PS O-34:1

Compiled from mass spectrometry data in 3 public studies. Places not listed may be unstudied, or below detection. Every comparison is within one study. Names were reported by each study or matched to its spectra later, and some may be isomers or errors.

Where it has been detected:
MIA PaCa-2 cells (Homo sapiens) — 1 study
brain (Mus musculus) — 1 study
spinal cord (Mus musculus) — 1 study
cultured cells (Trypanosoma brucei brucei) — 1 study

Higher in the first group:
Cre-positive (Myrf loss) vs Cre-negative, 12 weeks after tamoxifen, in spinal cord of Plp1-iCKO-Myrf mice: 1.8-fold (n=5)

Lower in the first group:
MMV688279 (0.5 µM, 5 h) vs DMSO, in cultured bloodstream-form Trypanosoma brucei brucei strain 427 cells: 1.7-fold (n=4)
MMV688776 (0.5 µM, 5 h) vs DMSO, in cultured bloodstream-form Trypanosoma brucei brucei strain 427 cells: 5.6-fold (n=3)
MMV688796 (0.5 µM, 5 h) vs DMSO, in cultured bloodstream-form Trypanosoma brucei brucei strain 427 cells: 5.6-fold (n=3)
MMV688797 (0.5 µM, 5 h) vs DMSO, in cultured bloodstream-form Trypanosoma brucei brucei strain 427 cells: 5-fold (n=4); this study has 3 more such comparisons
Cre-positive (Myrf loss) vs Cre-negative, 24 weeks after tamoxifen, in spinal cord of Plp1-iCKO-Myrf mice: 2.2-fold (n=3)